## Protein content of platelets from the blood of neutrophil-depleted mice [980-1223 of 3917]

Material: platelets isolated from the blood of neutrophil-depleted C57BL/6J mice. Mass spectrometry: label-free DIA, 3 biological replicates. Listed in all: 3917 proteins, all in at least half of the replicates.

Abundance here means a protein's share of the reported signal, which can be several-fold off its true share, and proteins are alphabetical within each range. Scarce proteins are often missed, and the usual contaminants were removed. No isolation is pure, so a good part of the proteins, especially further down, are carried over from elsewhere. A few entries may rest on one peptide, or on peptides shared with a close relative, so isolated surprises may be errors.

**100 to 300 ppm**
- Cracd, Capping protein-inhibiting regulator of actin dynamics [usual location: cytoplasm and cytosol]
- Ipo5, Importin-5 [usual location: cytoplasm and nucleus]
- Usp15, Ubiquitin carboxyl-terminal hydrolase 15 [usual location: cytoplasm and nucleus]

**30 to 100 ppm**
- Abcf2, ATP-binding cassette sub-family F member 2
- Acot9, Acyl-coenzyme A thioesterase 9, mitochondrial [usual location: mitochondrion]
- Acsl5, Long-chain-fatty-acid--CoA ligase 5 [usual location: mitochondrion and endoplasmic reticulum]
- Actl6a, Actin-like protein 6A [usual location: nucleus]
- Aimp1, Aminoacyl tRNA synthase complex-interacting multifunctional protein 1 [usual location: nucleus and cytoplasm]
- Ak1, Adenylate kinase isoenzyme 1 [usual location: cytoplasm]
- Aldh4a1, Delta-1-pyrroline-5-carboxylate dehydrogenase, mitochondrial [usual location: mitochondrion]
- Alg8, Dolichyl pyrophosphate Glc1Man9GlcNAc2 alpha-1,3-glucosyltransferase [usual location: endoplasmic reticulum]
- Ambp, Protein AMBP [usual location: secreted and endoplasmic reticulum]
- Ampd2, AMP deaminase 2
- Ap3d1, AP-3 complex subunit delta-1 [usual location: cytoplasm and Golgi]
- Ap3s1, AP-3 complex subunit sigma-1 [usual location: Golgi and cytoplasmic vesicle membrane]
- Apom, Apolipoprotein M [usual location: secreted]
- Aqp1, Aquaporin-1 [usual location: cell membrane]
- Arcn1, Coatomer subunit delta [usual location: cytoplasm and Golgi]
- Arhgef1, Rho guanine nucleotide exchange factor 1 [usual location: cytoplasm and membrane]
- Arhgef12, Rho guanine nucleotide exchange factor 12 [usual location: cytoplasm and membrane]
- Arhgef2, Rho guanine nucleotide exchange factor 2 [usual location: cytoplasm and cytoskeleton]
- Armc10, Armadillo repeat-containing protein 10 [usual location: endoplasmic reticulum and mitochondrion]
- As3mt, Arsenite methyltransferase [usual location: cytoplasm and cytosol]
- Asl, Argininosuccinate lyase
- Atp2c1, Calcium-transporting ATPase type 2C member 1 [usual location: Golgi]
- Atp6v0d1, V-type proton ATPase subunit d 1 [usual location: membrane and lysosome]
- Atp6v1f, V-type proton ATPase subunit F [usual location: cytoplasmic vesicle and secretory vesicle]
- Bad, Bcl2-associated agonist of cell death [usual location: mitochondrion and cytoplasm]
- Bicd1, Protein bicaudal D homolog 1 [usual location: Golgi]
- Bnip2, BCL2/adenovirus E1B 19 kDa protein-interacting protein 2 [usual location: cytoplasm and perinuclear region]
- Bola2, BolA-like protein 2 [usual location: cytoplasm and nucleus]
- Brk1, Protein BRICK1 [usual location: cytoplasm and cytoskeleton]
- Cad, Multifunctional protein CAD [usual location: cytoplasm and nucleus]
- Card19, Caspase recruitment domain-containing protein 19 [usual location: endoplasmic reticulum and mitochondrion]
- Casp6, Caspase-6 [usual location: cytoplasm and nucleus]
- Ccm2, Cerebral cavernous malformations protein 2 homolog [usual location: cytoplasm]
- Cd84, SLAM family member 5 [usual location: cell membrane]
- Cdc42bpb, Serine/threonine-protein kinase MRCK beta [usual location: cytoplasm and cell membrane]
- Cdkn1b, Cyclin-dependent kinase inhibitor 1B [usual location: nucleus and cytoplasm]
- Celf2, CUGBP Elav-like family member 2 [usual location: nucleus and cytoplasm]
- Cep170, Centrosomal protein of 170 kDa [usual location: cytoplasm and cytoskeleton]
- Cers2, Ceramide synthase 2 [usual location: endoplasmic reticulum]
- Chchd3, MICOS complex subunit Mic19 [usual location: mitochondrion and cytoplasm]
- Chmp1b1, Charged multivesicular body protein 1B1 [usual location: cytoplasm and cytosol]
- Chordc1, Cysteine and histidine-rich domain-containing protein 1
- Clca3a1, Calcium-activated chloride channel regulator 3A-1 [usual location: cell membrane]
- Comt, Catechol O-methyltransferase [usual location: cytoplasm and cell membrane]
- Cope, Coatomer subunit epsilon [usual location: cytoplasm and Golgi]
- Coro7, Coronin-7 [usual location: Golgi and cytoplasmic vesicle]
- Cox6a1, Cytochrome c oxidase subunit 6A1, mitochondrial [usual location: mitochondrion]
- Cpne2, Copine-2 [usual location: cytoplasm and nucleus]
- Crkl, Crk-like protein
- Cse1l, Exportin-2 [usual location: cytoplasm and nucleus]
- Cstb, Cystatin-B [usual location: cytoplasm]
- Cybc1, Cytochrome b-245 chaperone 1 [usual location: endoplasmic reticulum]
- Cyth1, Cytohesin-1 [usual location: cell membrane and cytoplasm]
- Cyth4, Cytohesin-4 [usual location: cell membrane]
- Dbi, Acyl-CoA-binding protein [usual location: endoplasmic reticulum and Golgi]
- Dctn1, Dynactin subunit 1 [usual location: cytoplasm and cytoskeleton]
- Dctn3, Dynactin subunit 3 [usual location: cytoplasm and cytoskeleton]
- Ddb1, DNA damage-binding protein 1 [usual location: cytoplasm and nucleus]
- Ddx3x, ATP-dependent RNA helicase DDX3X [usual location: cell membrane and nucleus]
- Denr, Density-regulated protein [usual location: cytoplasm]
- Dhrs4, Dehydrogenase/reductase SDR family member 4 [usual location: peroxisome]
- Dmd, Dystrophin [usual location: cell membrane and sarcolemma]
- Dync1li1, Cytoplasmic dynein 1 light intermediate chain 1 [usual location: cytoplasm and chromosome]
- Eef1a2, Elongation factor 1-alpha 2 [usual location: endoplasmic reticulum]
- Efl1, Elongation factor-like GTPase 1
- Eif2s3x, Eukaryotic translation initiation factor 2 subunit 3, X-linked [usual location: cytoplasm and cytosol]
- Eif3j1/Eif3j2, Eukaryotic translation initiation factor 3 subunit J-A [usual location: cytoplasm]
- Eif3k, Eukaryotic translation initiation factor 3 subunit K [usual location: nucleus and cytoplasm]
- Eif4h, Eukaryotic translation initiation factor 4H [usual location: cytoplasm and perinuclear region]
- Emc4, ER membrane protein complex subunit 4 [usual location: endoplasmic reticulum]
- Enpp4, Bis(5'-adenosyl)-triphosphatase enpp4 [usual location: cell membrane]
- Eps15, Epidermal growth factor receptor substrate 15 [usual location: cytoplasm and cell membrane]
- Eps15l1, Epidermal growth factor receptor substrate 15-like 1 [usual location: cell membrane and nucleus]
- Erlin2, Erlin-2 [usual location: endoplasmic reticulum]
- Esyt2, Extended synaptotagmin-2 [usual location: cell membrane and endoplasmic reticulum]
- Etfdh, Electron transfer flavoprotein-ubiquinone oxidoreductase, mitochondrial [usual location: mitochondrion]
- Ezr, Ezrin [usual location: apical cell membrane and cell projection]
- Fetub, Fetuin-B [usual location: secreted]
- Fkbp1a, Peptidyl-prolyl cis-trans isomerase FKBP1A [usual location: cytoplasm and cytosol]
- Fmo5, Flavin-containing monooxygenase 5 [usual location: microsome membrane and endoplasmic reticulum]
- FRRS1, Ferric-chelate reductase 1 [usual location: membrane]
- Fxr2, RNA-binding protein FXR2 [usual location: cytoplasm and cytoplasmic ribonucleoprotein granule]
- Galk2, N-acetylgalactosamine kinase
- Gapvd1, GTPase-activating protein and VPS9 domain-containing protein 1 [usual location: membrane and endosome]
- Gdi1, Rab GDP dissociation inhibitor alpha [usual location: cytoplasm and Golgi]
- Gipc1, PDZ domain-containing protein GIPC1 [usual location: cytoplasm and membrane]
- Glb1, Beta-galactosidase [usual location: lysosome]
- Glrx3, Glutaredoxin-3 [usual location: cytoplasm and cytosol]
- Gmds, GDP-mannose 4,6 dehydratase
- Gmfb, Glia maturation factor beta
- Gosr2, Golgi SNAP receptor complex member 2 [usual location: Golgi and endoplasmic reticulum]
- Gpsm1, G-protein-signaling modulator 1 [usual location: cytoplasm and cytosol]
- Gpx3, Glutathione peroxidase 3 [usual location: secreted]
- Grk2, Beta-adrenergic receptor kinase 1 [usual location: cytoplasm and cell membrane]
- H1-5, Histone H1.5 [usual location: nucleus and chromosome]
- H4c1, Histone H4 [usual location: nucleus and chromosome]
- Hagh, Hydroxyacylglutathione hydrolase, mitochondrial [usual location: mitochondrion and cytoplasm]
- Hcfc1r1, Host cell factor C1 regulator 1 [usual location: cytoplasm and nucleus]
- Hcls1, Hematopoietic lineage cell-specific protein [usual location: mitochondrion]
- Hdhd2, Haloacid dehalogenase-like hydrolase domain-containing protein 2
- Hibadh, 3-hydroxyisobutyrate dehydrogenase, mitochondrial [usual location: mitochondrion]
- Hibch, 3-hydroxyisobutyryl-CoA hydrolase, mitochondrial [usual location: mitochondrion]
- Hmbs, Porphobilinogen deaminase [usual location: cytoplasm and cytosol]
- Hmgcl, Hydroxymethylglutaryl-CoA lyase, mitochondrial [usual location: mitochondrion and peroxisome]
- Hprt1, Hypoxanthine-guanine phosphoribosyltransferase [usual location: cytoplasm]
- Hsd17b12, Very-long-chain 3-oxoacyl-CoA reductase [usual location: endoplasmic reticulum]
- Hspa4l, Heat shock 70 kDa protein 4L [usual location: cytoplasm and nucleus]
- Hsph1, Heat shock protein 105 kDa [usual location: cytoplasm and nucleus]
- Inpp1, Inositol polyphosphate 1-phosphatase
- Inpp5a, Inositol polyphosphate-5-phosphatase A [usual location: cell membrane and cell projection]
- Isg20, Interferon-stimulated gene 20 kDa protein [usual location: nucleus and nucleolus]
- Itih4, Inter alpha-trypsin inhibitor, heavy chain 4 [usual location: secreted]
- Kcnj5, G protein-activated inward rectifier potassium channel 4 [usual location: membrane]
- Kif1c, Kinesin-like protein KIF1C [usual location: cytoplasm and cytoskeleton]
- Lars1, Leucine--tRNA ligase, cytoplasmic [usual location: cytoplasm]
- Lasp1, LIM and SH3 domain protein 1 [usual location: cytoplasm and cell cortex]
- Lcp1, Plastin-2 [usual location: cytoplasm and cytoskeleton]
- Lman1, Protein ERGIC-53 [usual location: endoplasmic reticulum and Golgi]
- Lnpep, Leucyl-cystinyl aminopeptidase [usual location: cell membrane and endomembrane system]
- Lsm3, U6 snRNA-associated Sm-like protein LSm3 [usual location: nucleus]
- Lta4h, Leukotriene A-4 hydrolase [usual location: cytoplasm]
- Lypla1, Acyl-protein thioesterase 1 [usual location: cytoplasm and cell membrane]
- Magt1, Dolichyl-diphosphooligosaccharide--protein glycosyltransferase subunit MAGT1 [usual location: cell membrane and endoplasmic reticulum]
- Map2k1, Dual specificity mitogen-activated protein kinase kinase 1 [usual location: cytoplasm and cytoskeleton]
- Mapk9, Mitogen-activated protein kinase 9 [usual location: cytoplasm and nucleus]
- Mark2, Serine/threonine-protein kinase MARK2 [usual location: cell membrane and lateral cell membrane]
- Mars1, Methionine--tRNA ligase, cytoplasmic [usual location: cytoplasm and cytosol]
- Mesd, LRP chaperone MESD [usual location: endoplasmic reticulum]
- Mfn1, Mitofusin-1 [usual location: mitochondrion]
- Mgll, Monoglyceride lipase [usual location: cytoplasm and cytosol]
- Micos13, MICOS complex subunit MIC13 [usual location: mitochondrion]
- Mob1b, MOB kinase activator 1B [usual location: cytoplasm and nucleus]
- Mob2, MOB kinase activator 2 [usual location: nucleus and cytoplasm]
- Mospd2, Motile sperm domain-containing protein 2 [usual location: endoplasmic reticulum]
- Mpo, Myeloperoxidase [usual location: lysosome]
- Mrpl14, Large ribosomal subunit protein uL14m [usual location: mitochondrion]
- Myct1, Myc target protein 1 [usual location: nucleus]
- Myo1c, Unconventional myosin-Ic [usual location: cytoplasm and nucleus]
- Myo6, Unconventional myosin-VI [usual location: Golgi and nucleus]
- Naga, Alpha-N-acetylgalactosaminidase [usual location: lysosome]
- Napg, Gamma-soluble NSF attachment protein [usual location: membrane and Golgi]
- Nbeal2, Neurobeachin-like protein 2 [usual location: endoplasmic reticulum]
- Nck2, Cytoplasmic protein NCK2 [usual location: cytoplasm and endoplasmic reticulum]
- Ncstn, Nicastrin [usual location: membrane and cytoplasmic vesicle membrane]
- Ndufa1, NADH dehydrogenase [ubiquinone] 1 alpha subcomplex subunit 1 [usual location: mitochondrion]
- Ndufa10, NADH dehydrogenase [ubiquinone] 1 alpha subcomplex subunit 10, mitochondrial [usual location: mitochondrion]
- Ndufb2, NADH dehydrogenase [ubiquinone] 1 beta subcomplex subunit 2, mitochondrial [usual location: mitochondrion]
- Ndufb4, NADH dehydrogenase [ubiquinone] 1 beta subcomplex subunit 4 [usual location: mitochondrion]
- Ndufb9, NADH dehydrogenase [ubiquinone] 1 beta subcomplex subunit 9 [usual location: mitochondrion]
- Ndufc2, NADH dehydrogenase [ubiquinone] 1 subunit C2 [usual location: mitochondrion]
- Nfkbib, NF-kappa-B inhibitor beta [usual location: cytoplasm and nucleus]
- Nipsnap3b, Protein NipSnap homolog 3B [usual location: cytoplasm and cytosol]
- Nrgn, Neurogranin [usual location: cytoplasm and synapse]
- Nudc, Nuclear migration protein nudC [usual location: cytoplasm and cytoskeleton]
- Opa1, Dynamin-like GTPase OPA1, mitochondrial [usual location: mitochondrion]
- P01796, Ig heavy chain V-III region A4
- Pacs1, Phosphofurin acidic cluster sorting protein 1 [usual location: Golgi]
- Pcbp1, Poly(rC)-binding protein 1 [usual location: nucleus and cytoplasm]
- Pdcd6, Programmed cell death protein 6 [usual location: endoplasmic reticulum and cytoplasmic vesicle]
- Pde3a, cGMP-inhibited 3',5'-cyclic phosphodiesterase 3A [usual location: membrane and cytoplasm]
- Pepd, Xaa-Pro dipeptidase
- Pfdn1, Prefoldin subunit 1
- Pfdn6, Prefoldin subunit 6
- Pfkm, ATP-dependent 6-phosphofructokinase, muscle type [usual location: cytoplasm and cell projection]
- Phex, Phosphate-regulating neutral endopeptidase PHEX [usual location: cell membrane]
- Pik3r1, Phosphatidylinositol 3-kinase regulatory subunit alpha
- Plscr1, Phospholipid scramblase 1 [usual location: cell membrane and nucleus]
- Plscr3, Phospholipid scramblase 3 [usual location: mitochondrion and nucleus]
- Pmpcb, Mitochondrial-processing peptidase subunit beta [usual location: mitochondrion]
- Por, NADPH--cytochrome P450 reductase [usual location: endoplasmic reticulum]
- Ppp1cb, Serine/threonine-protein phosphatase PP1-beta catalytic subunit [usual location: cytoplasm and nucleus]
- Prep, Prolyl endopeptidase [usual location: cytoplasm]
- Prkag1, 5'-AMP-activated protein kinase subunit gamma-1
- Prmt5, Protein arginine N-methyltransferase 5 [usual location: cytoplasm and nucleus]
- Prune1, Exopolyphosphatase PRUNE1 [usual location: cytoplasm and nucleus]
- Psmc1, 26S proteasome regulatory subunit 4 [usual location: cytoplasm and nucleus]
- Psmc4, 26S proteasome regulatory subunit 6B [usual location: cytoplasm and nucleus]
- Psmc5, 26S proteasome regulatory subunit 8 [usual location: cytoplasm and nucleus]
- Psmd12, 26S proteasome non-ATPase regulatory subunit 12
- Psmd6, 26S proteasome non-ATPase regulatory subunit 6
- Pura, Transcriptional activator protein Pur-alpha [usual location: nucleus]
- Rab12, Ras-related protein Rab-12 [usual location: recycling endosome membrane and lysosome]
- Rab5c, Ras-related protein Rab-5C [usual location: cell membrane and early endosome membrane]
- Rab8a, Ras-related protein Rab-8A [usual location: cell membrane and Golgi]
- Rab8b, Ras-related protein Rab-8B [usual location: cell membrane and cytoplasmic vesicle]
- Rgs10, Regulator of G-protein signaling 10 [usual location: cytoplasm and cytosol]
- Rhot1, Mitochondrial Rho GTPase 1 [usual location: mitochondrion]
- Rpl24, Large ribosomal subunit protein eL24 [usual location: cytoplasm]
- Rplp0, Large ribosomal subunit protein uL10 [usual location: nucleus and cytoplasm]
- Rps19, Small ribosomal subunit protein eS19 [usual location: cytoplasm and nucleus]
- Rps20, Small ribosomal subunit protein uS10 [usual location: cytoplasm]
- Rpsa, Small ribosomal subunit protein uS2 [usual location: cell membrane and cytoplasm]
- Rraga, Ras-related GTP-binding protein A [usual location: cytoplasm and nucleus]
- Rras, Ras-related protein R-Ras [usual location: cell membrane]
- RtcA, RNA 3'-terminal phosphate cyclase [usual location: nucleus and nucleoplasm]
- Scamp2, Secretory carrier-associated membrane protein 2 [usual location: Golgi and recycling endosome membrane]
- Sdf2l1, Stromal cell-derived factor 2-like protein 1 [usual location: endoplasmic reticulum]
- Sec14l2, SEC14-like protein 2 [usual location: cytoplasm and nucleus]
- Sec31a, Protein transport protein Sec31A [usual location: cytoplasm and cytoplasmic vesicle]
- Sec61a1, Protein transport protein Sec61 subunit alpha isoform 1 [usual location: endoplasmic reticulum]
- Septin8, Septin-8 [usual location: cytoplasm and cytoskeleton]
- Serpinc1, Antithrombin-III [usual location: secreted and extracellular space]
- Serpine2, Glia-derived nexin [usual location: secreted and extracellular space]
- Serpinf2, Alpha-2-antiplasmin [usual location: secreted]
- Shank3, SH3 and multiple ankyrin repeat domains protein 3 [usual location: cytoplasm and synapse]
- Slain2, SLAIN motif-containing protein 2 [usual location: cytoplasm and cytoskeleton]
- Slc25a1, Tricarboxylate transport protein, mitochondrial [usual location: mitochondrion]
- Spta1, Spectrin alpha chain, erythrocytic 1 [usual location: cytoplasm and cytoskeleton]
- Stx4, Syntaxin-4 [usual location: cell membrane and cell projection]
- Timm8a1, Mitochondrial import inner membrane translocase subunit Tim8 A [usual location: mitochondrion]
- Tln2, Talin-2 [usual location: cytoplasm and cell junction]
- Tm9sf3, Transmembrane 9 superfamily member 3 [usual location: membrane]
- Tma7, Translation machinery-associated protein 7
- Tmem245, Transmembrane protein 245 [usual location: membrane]
- Tmem33, Transmembrane protein 33 [usual location: endoplasmic reticulum and melanosome]
- Tmx1, Thioredoxin-related transmembrane protein 1 [usual location: endoplasmic reticulum and mitochondrion]
- Tpd52, Tumor protein D52
- Tsg101, Tumor susceptibility gene 101 protein [usual location: cytoplasm and early endosome membrane]
- Tsn, Translin [usual location: cytoplasm and nucleus]
- Tspan14, Tetraspanin-14 [usual location: cell membrane]
- Tubb2b, Tubulin beta-2B chain [usual location: cytoplasm and cytoskeleton]
- Txndc17, Thioredoxin domain-containing protein 17 [usual location: cytoplasm]
- Txndc5, Thioredoxin domain-containing protein 5 [usual location: endoplasmic reticulum]
- Ube2l6, Ubiquitin/ISG15-conjugating enzyme E2 L6
- Ube2m, NEDD8-conjugating enzyme Ubc12
- Ufm1, Ubiquitin-fold modifier 1 [usual location: nucleus and cytoplasm]
- Uggt1, UDP-glucose:glycoprotein glucosyltransferase 1 [usual location: endoplasmic reticulum]
- Unc13d, Protein unc-13 homolog D [usual location: cytoplasm and membrane]
- Uqcrh, Cytochrome b-c1 complex subunit 6, mitochondrial [usual location: mitochondrion]
- Uqcrq, Cytochrome b-c1 complex subunit 8 [usual location: mitochondrion]
- Usp13, Ubiquitin carboxyl-terminal hydrolase 13 [usual location: cytoplasm]
- Usp4, Ubiquitin carboxyl-terminal hydrolase 4 [usual location: cytoplasm and nucleus]
- Vamp3, Vesicle-associated membrane protein 3 [usual location: early endosome membrane and recycling endosome membrane]
- Vamp7, Vesicle-associated membrane protein 7 [usual location: cytoplasmic vesicle and secretory vesicle membrane]
- Vat1, Synaptic vesicle membrane protein VAT-1 homolog [usual location: cytoplasm and mitochondrion]
- Vps13a, Intermembrane lipid transfer protein VPS13A [usual location: mitochondrion and endoplasmic reticulum]
- Vps26a, Vacuolar protein sorting-associated protein 26A [usual location: cytoplasm and endosome membrane]
- Vps29, Vacuolar protein sorting-associated protein 29 [usual location: cytoplasm and membrane]
- Vps8, Vacuolar protein sorting-associated protein 8 homolog
- Wdr44, WD repeat-containing protein 44 [usual location: cytoplasm and cytosol]
- Xpo1, Exportin-1 [usual location: cytoplasm and nucleus]